Mus musculus Rmnd1 (Required for meiotic nuclear division protein 1 homolog) [Q8CI78]

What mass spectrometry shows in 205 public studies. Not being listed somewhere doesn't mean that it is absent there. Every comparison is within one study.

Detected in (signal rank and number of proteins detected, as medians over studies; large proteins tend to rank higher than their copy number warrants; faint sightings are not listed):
* brown adipose tissue  #1100 of 4500 (10 studies, middle half 920 to 1700)
* primary neurons  #1900 of 9200 (1 study)
* quadriceps muscle  #1400 of 4700 (2 studies, 580 to 2300)
* cardiomyocytes  #1600 of 5800 (2 studies)
* MIN6 cells  #2100 of 8300 (1 study)
* diaphragm  #2000 of 6100 (1 study)
* hepatocytes  #2200 of 7100 (2 studies, 2200 to 2300)
* skeletal muscle fibers  #1200 of 1800 (1 study)
* gastric epithelial cells  #2000 of 4400 (1 study)
* adipose tissue  #2400 of 6500 (1 study)
* left atrium  #2200 of 5300 (2 studies, 1800 to 2600)
* kidney  #2400 of 5700 (19 studies, middle half 1900 to 2900)
* left ventricle  #2200 of 4800 (3 studies, 1800 to 3400)
* heart left ventricle  #2300 of 5100 (2 studies, 2100 to 2600)
* kidney tubules  #2500 of 6100 (2 studies, 2400 to 2700)
* soleus muscle  #2300 of 4900 (4 studies, 420 to 3100)
* heart  #2300 of 4800 (13 studies, middle half 1800 to 2500)
* right atrium  #2600 of 5500 (2 studies, 2200 to 3000)
* striatum  #3100 of 7800 (3 studies, 2100 to 3400)
* mini-oocytes  #2800 of 6000 (1 study)
* Y1 cells  #2100 of 3400 (1 study)
* colon epithelium (Mus musculus with Citrobacter rodentium)  #2900 of 6300 (1 study)
* prefrontal cortex  #3000 of 6200 (3 studies, 2800 to 4000)
* liver  #3000 of 5700 (46 studies, middle half 2600 to 3400)
* astrocytes  #3100 of 6200 (1 study)
* dorsal root ganglion  #3700 of 8800 (2 studies, 3600 to 3800)
* hippocampus  #3000 of 5300 (17 studies, middle half 2800 to 3400)
* brain  #3200 of 6100 (19 studies, middle half 2900 to 3700)
* splenic red pulp macrophages  #3400 of 6400 (1 study)
* forebrain  #3700 of 7600 (1 study)
* right ventricle  #3000 of 4900 (3 studies, 2300 to 3300)
* corpus callosum  #3100 of 5100 (2 studies, 3000 to 3200)
* kidney glomerulus  #4100 of 8800 (1 study)
* thalamus  #4100 of 8800 (1 study)
* cerebral cortex  #3700 of 6900 (4 studies, 3300 to 4300)
* brain endothelial cells  #3600 of 6400 (2 studies, 2900 to 4200)
* Neuro-2a cells  #3800 of 7200 (2 studies, 2900 to 4800)
* glomerulus  #2900 of 4200 (1 study)
* glomeruli  #4500 of 9700 (1 study)
* neural retina  #3300 of 5300 (1 study)
* testis  #3900 of 7200 (3 studies, 3700 to 4100)
* hypothalamus  #3700 of 6600 (2 studies, 3300 to 4100)
* microglia  #3800 of 6800 (4 studies, 3400 to 5300)
* cancer-associated fibroblasts  #3500 of 5500 (1 study)
* pancreatic islets  #4300 of 8500 (2 studies, 3200 to 5500)
* subcutaneous adipose tissue  #4400 of 8700 (1 study)
* CD4+ T cells  #4100 of 7100 (1 study)
* cerebellum  #4000 of 6700 (4 studies, 3200 to 4500)
* visceral adipose tissue  #4500 of 8700 (1 study)
* embryonic fibroblasts  #4600 of 8900 (2 studies, 3500 to 5700)
* C2C12 cells  #4200 of 7200 (1 study)
* stomach  #4300 of 7400 (2 studies, 4000 to 4500)
* colon epithelial cells  #4300 of 7300 (2 studies, 3800 to 4800)
* IMG microglial cells  #4500 of 7700 (2 studies, 4000 to 5000)
* hippocampal neurons  #4700 of 8000 (1 study)
* small intestine  #4400 of 6900 (1 study)
* peritoneal macrophages  #4400 of 6800 (1 study)
* cortex  #4500 of 6700 (1 study)
* spinal cord macrophages  #5000 of 8400 (1 study)
* CD8+ T cells  #4800 of 7700 (1 study)
* B16-F10 cells  #4800 of 7400 (1 study)
* retina  #4700 of 6900 (2 studies, 4100 to 5300)
* spleen  #5300 of 8800 (2 studies, 5000 to 5600)
* pancreas  #5300 of 7900 (1 study)
* podocytes  #5200 of 7400 (1 study)
* BV-2 cells  #5600 of 8100 (1 study)
* cortical neurons  #6000 of 8600 (1 study)
* lung  #6400 of 9400 (2 studies, 6300 to 6600)

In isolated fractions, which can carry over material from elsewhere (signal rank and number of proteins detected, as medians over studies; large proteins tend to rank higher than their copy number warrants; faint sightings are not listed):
* brown adipose tissue, mitochondria  #530 of 2900 (2 studies, 280 to 770)
* heart, mitochondria  #560 of 3000 (1 study)
* brown adipocytes, mitochondria  #690 of 3200 (1 study)
* heart, membranes  #1400 of 4900 (1 study)
* hippocampus, synaptosomes  #2100 of 8100 (1 study)
* liver, cytoplasm  #1900 of 6600 (1 study)
* cerebral cortex, synaptosomes  #2300 of 8100 (1 study)

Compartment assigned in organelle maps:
* mitochondrion  liver, E14TG2a cells

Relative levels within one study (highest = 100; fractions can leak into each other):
* left atrium 100, right atrium 66, right ventricle 55, left ventricle 19
* kidney 100
* heart 100, brain 99, stomach 48, skeletal muscle 48, down to lung 16
* dorsal spinal cord 100, dorsal root ganglion 71, sciatic nerve 34, paw skin 20
* fractions of 4T1 cells: motile vesicles 100, 2800 g pellet 81, blebbisomes 81, small extracellular vesicles 37, down to large extracellular vesicles 17

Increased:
* 4 weeks vs 1 week of age [brain of C57BL/6J mice]: 3× (n=9)
* 4 weeks vs 1 week of age [kidney of C57BL/6J mice]: 3× (n=10)
* NPLC0393 vs no NPLC0393, both with CCl4 [liver of male C57BL/6 mice]: 1.5× (n=3)
* IMT vs vehicle, both on a chow diet [liver tissue of adult male C57BL/6N mice on a chow diet]: 2× (n=3)
* IMT vs vehicle, both on a high-fat diet [liver tissue of adult male C57BL/6N mice on a high-fat diet]: 1.9× (n=3)
* IMT vs vehicle, both on a chow diet [ultrapure mitochondria isolated from liver of adult male C57BL/6N mice on a chow diet]: 2.1× (n=3)
* IMT vs vehicle, both on a high-fat diet [ultrapure mitochondria isolated from liver of adult male C57BL/6N mice on a high-fat diet]: 2× (n=3)
* 4 weeks vs 1 week of age [liver of C57BL/6J mice]: 1.9× (n=10)
* tirapazamine-resistant subline (kept in 5 µM tirapazamine) vs parental line [mouse MH22a hepatoma cells]: 1.4× (n=3)
* zygotene vs leptotene spermatocytes [sorted male germ cells from mouse testis]: 1.6× (n=3)
* cold (5 °C) vs thermoneutral (30 °C), 3 weeks [subcutaneous white adipose tissue of male C57BL/6J mice]: 3.4× (n=5)

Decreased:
* LPS and IL-4 (24 h) vs naive [CD19+ B cells sorted from lymph nodes of adult C57BL/6 mice]: 3× (n=3)
* anti-CD40 (40 h) vs naive [B cells purified from lymph nodes of adult C57BL/6 mice]: 2× (n=3)
* anti-CD40 + IL-4 (40 h) vs naive [B cells purified from lymph nodes of adult C57BL/6 mice]: 2.7× (n=3)
* anti-IgM (40 h) vs naive [B cells purified from lymph nodes of adult C57BL/6 mice]: 3.9× (n=3)
* anti-IgM + anti-CD40 (40 h) vs naive [B cells purified from lymph nodes of adult C57BL/6 mice]: 4.2× (n=3); this study has 2 more such comparisons
* cold (6 °C) for 3 days vs thermoneutrality (30 °C) [crude mitochondrial fraction from brown adipose tissue of adult mice]: 1.7× (n=3)
* cold (6 °C) for 7 days vs thermoneutrality (30 °C) [crude mitochondrial fraction from brown adipose tissue of adult mice]: 1.8× (n=3)
* high-fat diet vs normal chow diet [interscapular brown adipose tissue of mice]: 1.4× (n=4)
* wild-type C. rodentium-attached cells (6 dpi) vs uninfected [EpCAM+ colonic epithelial cells sorted from distal colon of C57BL/6 mice]: 1.9× (n=3)
* CRM12 C. rodentium-attached cells (6 dpi) vs uninfected [EpCAM+ colonic epithelial cells sorted from distal colon of C57BL/6 mice]: 1.5× (n=3)
* Usp30 knockout vs wild type, IL-2 maintained [in vitro activated cytotoxic T lymphocytes from mouse, maintained in IL-2]: quantified only in WT IL-2 (n=4)
* heterozygous Chchd10 mutant knock-in vs wild type [heart tissue of mice]: 1.8× (n=4)
* AAV wild-type Rbm20 vs PBS, in wild-type mice [hearts of mice]: 1.4× (n=4)
* Rbm20-R636Q homozygous (DCM) vs wild type, both given PBS [hearts of mice]: 1.5× (n=4)
* wild-type Citrobacter rodentium infection vs uninfected [intestinal epithelial cells isolated from the colon of mice]: 1.4× (n=2)
* DEN-induced tumor vs saline-treated liver [mitochondria isolated from liver of adult C3H/HeJ mice]: 1.9× (n=8)
* DEN-induced tumor vs nontumor tissue of DEN-treated mice [mitochondria isolated from liver of adult C3H/HeJ mice]: 1.9× (n=9)
* CCl4 vs olive oil control [liver of male C57BL/6 mice]: 1.6× (n=3)
* hepatocyte Tsc1 knockout with RagA GTP vs wild type [livers of adult female mice after 24 h fasting]: 1.3× (n=4)
* hepatocyte-specific Atg7 knockout vs control [cytoplasmic fraction of livers from 3-month-old C57BL/6 mice]: 1.8×
* Pkp2 conditional knockout vs control [right ventricle of mice]: 1.5× (n=5)

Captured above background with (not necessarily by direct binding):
* SSBP1 antibody vs PABPC1 antibody [antibody-guided proximity-labeling pull-downs from mouse RAW264.7 macrophage cells]: 2.6× (n=3)

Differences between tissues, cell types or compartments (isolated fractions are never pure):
* MoVes vs small EVs [extracellular vesicles from mouse 4T1 breast cancer cells]: 3× higher (n=3)
* MoVes vs large EVs [extracellular vesicles from mouse 4T1 breast cancer cells]: 5.1× higher (n=3)
* kidney vs brain [Mus musculus]: 1.3× higher (n=2)
* left atrium vs left ventricle [heart tissue of mice]: 4.4× higher (n=3)
* liver vs brain [Mus musculus]: 1.6× higher (n=2)
* lung vs kidney [Mus musculus]: quantified only in kidney (n=3)